# Pseudomonas aeruginosa PA14_03790 – Putative sensory box/GGDEF domain protein [A0A0H2ZJT9]

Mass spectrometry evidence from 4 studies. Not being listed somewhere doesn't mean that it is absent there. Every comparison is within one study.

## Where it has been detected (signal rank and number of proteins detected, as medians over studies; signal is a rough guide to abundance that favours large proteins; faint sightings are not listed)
• cultured cells | rank 1700 of 2800 (3 studies, 1600 to 1700)

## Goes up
• 10 h vs 1 h of growth [Pseudomonas aeruginosa PA14 liquid cultures]: 2.2x (n=4)

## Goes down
• nutrient-replete growth vs 48 h nitrogen starvation [Pseudomonas aeruginosa UCBPP-PA14 cells in MOPS minimal medium]: 8.5x (n=4)